== Stool metabolites of Bangladeshi children at 24 months compared with birth (HILIC positive-mode LC-MS) ==

Stool from children in a community cohort in peri-urban Dhaka was compared between the first days of life and two years of age. Newborn stool is largely meconium, whereas by two years children eat family foods and carry a dense, more adult-like gut microbiota. Polar metabolites were measured by hydrophilic-interaction LC-MS in positive ion mode.

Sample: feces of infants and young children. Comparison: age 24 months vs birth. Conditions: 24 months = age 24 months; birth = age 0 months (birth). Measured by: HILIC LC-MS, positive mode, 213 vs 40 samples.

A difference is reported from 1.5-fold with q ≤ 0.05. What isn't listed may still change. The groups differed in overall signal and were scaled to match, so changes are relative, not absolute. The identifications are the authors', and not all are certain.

Of 399 compounds tested, 117 were higher and 112 lower in “24 months” than in “birth”.

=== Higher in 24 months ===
Metabolite,Factor,Same direction in
Solanidine,53-fold,192/208
1-Methylhistamine,50-fold,210/213
N-Acetylhistamine,42-fold,207/213
4-Methyl-5-thiazoleethanol,39-fold,211/212
Anserine,32-fold,114/130
Deoxyadenosine,25-fold,201/213
N1-Acetylspermidine,21-fold,213/213
2-Oxindole-3-acetic acid,19-fold,202/212
"1,5-Isoquinolinediol",19-fold,207/212
Ribothymidine,17-fold,194/210
Capsaicin,16-fold,177/195
Salsolinol,16-fold,212/213
N-Acetylputrescine,15-fold,212/213
Tryptamine,14-fold,186/213
Urobilinogen,13-fold,180/211
Serotonin,12-fold,174/208
Genistein,12-fold,175/200
Linoleoyl ethanolamide,11-fold,210/213
Histamine,10-fold,197/213
5-Hydroxymethyl-4-methyluracil,9.7-fold,193/213
Adenosine,9.6-fold,197/213
Imidazolepropionic acid,9.5-fold,197/213
N-Acetylcadaverine,9.2-fold,201/213
Nicotinic acid,9.1-fold,211/213
Phenylacetylglycine,8.8-fold,208/213
Glutamyl-Alanine,8.7-fold,184/202
Tyramine,8.5-fold,190/213
5-Methylcytosine,8.1-fold,200/212
LPE 17:0,7.2-fold,197/209
7-Methyladenine,6.4-fold,181/206
Ureidopropionic acid,6.3-fold,200/213
Histidinol,6.3-fold,203/213
Xanthine,6.1-fold,210/213
Isoleucyl-Alanine,5.9-fold,206/213
Gln-Gln,5.6-fold,91/106
Pipecolic acid,5.5-fold,198/213
Cytidine,5.4-fold,196/213
Ile-Met,5.4-fold,173/192
Alanyl-lysine or Lysyl-alanine,5.2-fold,208/213
Imidazoleacetic acid,5.1-fold,179/204
Valyl-Methionine,4.9-fold,133/154
3-Dehydroxycarnitine,4.9-fold,204/213
Thiamine,4.9-fold,179/213
N-Oleoyl glycine,4.9-fold,190/213
Pterin,4.8-fold,197/212
Nor-psi-tropine,4.8-fold,190/213
Glutaminyl-isoleucine,4.6-fold,196/213
Hypoxanthine,4.6-fold,212/213
Cyclomethyltryptophan,4.1-fold,192/206
Methionine sulfoxide,4-fold,198/212
Pantothenic acid,3.9-fold,206/213
Putrescine,3.9-fold,209/213
2-Aminoacetophenone,3.9-fold,191/213
Proline betaine,3.9-fold,190/213
"6,8-Dihydroxypurine",3.9-fold,179/213
Piperine,3.8-fold,147/198
LPE 16:0,3.7-fold,189/213
Cytosine,3.7-fold,178/213
Methylimidazoleacetic acid,3.6-fold,170/213
Lys-Gln,3.5-fold,182/208
Ile-Ile,3.4-fold,172/213
N-Acetylvaline,3.4-fold,187/213
Deoxycytidine,3.3-fold,187/213
Tyr-Leu,3.3-fold,148/207
Arg-Phe,3.2-fold,120/155
Deoxyinosine,3.1-fold,178/213
Met-Leu,3.1-fold,157/201
Methionyl-Valine,3.1-fold,153/200
Cadaverine,3-fold,184/213
N-Acetylmethionine,3-fold,195/212
Methionine,3-fold,190/213
5-Hydroxyectoine,2.9-fold,192/213
Valine,2.9-fold,204/213
Glu-Leu,2.8-fold,204/212
Thymidine,2.8-fold,192/213
Val-Ile,2.8-fold,173/213
Lys-Leu,2.8-fold,154/211
Dipeptide,2.8-fold,185/213
Phe-Leu,2.8-fold,156/208
Asn-Ile,2.7-fold,173/212
7alpha-Hydroxy-4-cholesten-3-one,2.7-fold,203/211
Citrulline,2.7-fold,186/213
Val-Asp,2.6-fold,178/202
Phe-Tyr,2.6-fold,98/127
Isoleucine,2.6-fold,191/213
"N6,N6-Dimethyllysine",2.5-fold,195/213
4-Guanidinobutanoic acid,2.5-fold,202/213
Glycyl-Valine,2.5-fold,205/213
Tyrosyl-Valine,2.5-fold,160/211
3-Methylxanthine,2.4-fold,206/213
Sphingosine 14:1;O2,2.3-fold,155/206
Val-Glu,2.3-fold,195/213
Asparaginyl-Valine,2.3-fold,119/149
DG 34:1,2.3-fold,175/211
Alanine,2.3-fold,207/213
N-Acetylleucine,2.2-fold,179/213
Phe-Thr,2.1-fold,159/200
Trp-Pro,2.1-fold,186/213
Protoporphyrin IX,2.1-fold,155/212
4-Acetamidobutanoic acid,2.1-fold,175/213
5-Methylcytidine,2-fold,186/213
Guanosine,2-fold,159/212
Ala-Thr,1.9-fold,156/209
Pyridoxamine,1.9-fold,172/213
"N1,N12-Diacetylspermine",1.9-fold,175/213
N-Acetylphenylalanine,1.9-fold,172/213
Homocitrulline,1.9-fold,146/201
Guanine,1.8-fold,169/213
N-Acetylalanine,1.8-fold,193/213
N6-Methyllysine,1.8-fold,186/213
Pro-Met,1.8-fold,162/213
LPE 18:3,1.7-fold,149/204
Glycidyl linoleate,1.7-fold,173/213
Glycine,1.7-fold,169/213
Ile-Pro,1.6-fold,173/213
CAR 18:0,1.5-fold,167/212
Seryl-isoleucine,1.5-fold,147/199

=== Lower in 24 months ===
Name,Factor,Same direction in
Uric acid,520-fold,138/139
1-Methylnicotinamide,380-fold,123/124
CAR 6:0;DC,370-fold,205/206
CAR DC5:0,350-fold,170/171
C-Glycosyltryptophan,350-fold,87/87
CAR 6:0,290-fold,139/145
CAR 4:0,120-fold,186/192
CAR DC3:0(2Me),110-fold,85/85
PC 31:0,100-fold,158/167
PC 30:0,72-fold,175/176
CAR 10:0,68-fold,73/76
CAR 5:0,67-fold,97/102
Phenylacetylglutamine,59-fold,203/212
CAR 6:0;O,58-fold,118/126
LPC 16:1,49-fold,84/86
PC 32:0,48-fold,210/210
PC 34:3,45-fold,189/191
LPC 18:3,41-fold,170/176
CAR 4:0;O,37-fold,80/87
CAR 12:1,35-fold,76/83
CAR 9:0,34-fold,79/82
CAR 8:0,34-fold,49/55
LPC 14:0,31-fold,107/114
5-Hydroxylysine,31-fold,110/116
1-Methyluric acid,28-fold,157/158
CAR 10:1,27-fold,102/121
CAR 5:1,27-fold,89/91
CAR 10:2,25-fold,107/116
SM 18:1;O2/16:1,25-fold,122/123
CAR 12:0,24-fold,135/154
Hydroxymetronidazole,22-fold,154/168
LPC 16:0,19-fold,195/202
CAR 3:0,19-fold,183/200
Metronidazole,18-fold,141/154
CAR 14:1,17-fold,142/156
CAR 2:0,16-fold,196/212
Glycocholic acid,16-fold,126/148
Creatine,14-fold,174/213
LPC 20:4,13-fold,76/91
DMGV,12-fold,70/75
PC 34:1,12-fold,194/211
Neopterin,12-fold,204/204
Cer 18:0;O/24:1,11-fold,162/168
CAR 14:2,11-fold,101/116
Ranitidine,11-fold,81/95
Glycerophosphocholine,11-fold,199/212
Glu-Lys,11-fold,199/201
PC O-32:1,9.9-fold,144/158
CAR 14:0;OH,9.7-fold,96/106
LPC O-16:1,9.7-fold,156/168
LPC 17:0,9.3-fold,129/138
SPB 22:1;O2,9.1-fold,211/213
Carnitine,8.2-fold,212/213
CAR 14:0,7.9-fold,171/205
N-Acetylaspartic acid,7.5-fold,180/197
Betaine,7.4-fold,209/213
LPC 20:3,7.2-fold,143/167
Pro-Pro,7-fold,209/213
LPC 19:0,6.9-fold,83/93
N-Eicosanoyl ethanolamine,6.2-fold,164/180
Hemin,6.2-fold,179/192
N-Acetylcysteine,6-fold,169/174
Maltose,5.9-fold,25/26
CAR 18:0;OH,5.8-fold,108/122
2'-O-Methylguanosine,5.8-fold,210/212
CAR 10:0;OH,5.7-fold,21/26
LPC 20:2,5.6-fold,58/79
4-Aminohippuric acid,5.6-fold,190/211
CAR 16:0;O,5.5-fold,173/187
4-Hydroxyhippuric acid,5.5-fold,168/207
Caffeine,5.5-fold,205/213
Cer 18:1;O2/20:0,5.4-fold,205/213
Cer 17:1;O2/20:0,5.2-fold,148/186
His-Trp,5.2-fold,107/125
Cer 18:2;O2/16:0,5.1-fold,211/213
SPB 16:1;O2,4.9-fold,209/213
CAR 12:0;O,4.9-fold,29/33
N-Acetylgalactosamine,4.7-fold,211/213
PC 36:2,4.7-fold,148/196
Desloratadine,4.7-fold,120/150
Isoxanthopterin,4.6-fold,178/187
Agmatine,4.6-fold,170/213
Cer 18:1;O2/24:1,4.5-fold,206/213
N-Acetylhistidine,4.5-fold,196/211
Lauryldiethanolamine,4.5-fold,208/213
Anthranilic acid,4.5-fold,205/210
1-Methylguanine,4.4-fold,209/213
trans-3-Hydroxycotinine,4.3-fold,95/117
LPC 18:0,4.1-fold,175/212
Nicotinamide,4-fold,193/213
Cer 18:1;O2/17:0,4-fold,177/211
N-Lauroylglycine,4-fold,201/211
Cer 18:1;O2/22:0,4-fold,201/213
Prolylglycine,3.9-fold,173/203
LPC 18:1,3.8-fold,126/172
Dimethylarginine,3.8-fold,192/209
Pyroglutamic acid,3.8-fold,182/212
LPC O-16:0,3.8-fold,160/190
Histidine,3.7-fold,196/213
Cer 18:1;O2/24:0,3.7-fold,204/213
LPC O-18:1,3.7-fold,130/174
Cer 18:1;O2/14:0,3.6-fold,195/213
Choline,3.3-fold,204/213
SM 18:1;O2/14:0,3.3-fold,133/152
Phytosphingosine,3.2-fold,192/213
Sphingosine,3-fold,193/213
Biliverdin,3-fold,191/213
Cotinine,2.9-fold,170/209
SM 18:1;O2/20:0,2.9-fold,82/117
Palmitoylethanolamide,2.8-fold,198/213
Sphingosine 20:1;O2,2.8-fold,170/213
Bilirubin,2.8-fold,167/210

Short- and medium-chain acylcarnitines, uric acid and 1-methylnicotinamide are far lower at two years. Amine-related products (1-methylhistamine, N-acetylhistamine, tryptamine, serotonin, imidazolepropionic acid) rise, as do food-derived compounds such as solanidine from potatoes, capsaicin and genistein. The very large folds partly reflect comparing meconium with formed stool.